Vaccinia virus OPG044 – Protein K7 [P68466]

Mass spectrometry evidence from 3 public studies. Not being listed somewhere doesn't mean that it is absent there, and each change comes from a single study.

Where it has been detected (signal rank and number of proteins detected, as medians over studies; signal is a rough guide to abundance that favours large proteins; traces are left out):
* THP-1 macrophages (Homo sapiens with Vaccinia virus) | rank 810 of 7200 (1 study)
* HFFF-TERT fibroblasts (Homo sapiens with Vaccinia virus) | rank 2300 of 6500 (2 studies, 2100 to 2600)

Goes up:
* vaccinia virus 4 h vs 18 h mock [human HFFF-TERT fibroblasts]: 7.9× (n=3)
* vaccinia virus 6 h vs 18 h mock [human HFFF-TERT fibroblasts]: 15× (n=3)
* vaccinia virus 8 h vs 18 h mock [human HFFF-TERT fibroblasts]: 18× (n=3)
* vaccinia virus 12 h vs 18 h mock [human HFFF-TERT fibroblasts]: 19× (n=3); this study has 2 more such comparisons
* MVA infection (8 h) vs mock-infected [human HFFF-TERT telomerase-immortalised foreskin fibroblasts]: 25× (n=2)
* MVA infection (12 h) vs mock-infected [human HFFF-TERT telomerase-immortalised foreskin fibroblasts]: 25× (n=2)
* MVA infection (18 h) vs mock-infected [human HFFF-TERT telomerase-immortalised foreskin fibroblasts]: 24× (n=2)
* MVA infection with cytosine arabinoside (18 h) vs mock-infected [human HFFF-TERT telomerase-immortalised foreskin fibroblasts]: 25× (n=2)
* vvDD-IL15 vaccinia virus infection vs mock [human PANC-1 pancreatic carcinoma cells]: 6.8× (n=4)
* vvDD-IL2 vaccinia virus infection vs mock [human PANC-1 pancreatic carcinoma cells]: 3.5× (n=4)
* MVA infection (4 h) vs mock-infected (4 h) [PMA-differentiated human THP-1 macrophages]: 110× (n=2)
* MVA infection (12 h) vs mock-infected (12 h) [PMA-differentiated human THP-1 macrophages]: 140× (n=2)
* MVA infection with cytosine arabinoside (12 h) vs mock-infected (12 h) [PMA-differentiated human THP-1 macrophages]: 130× (n=2)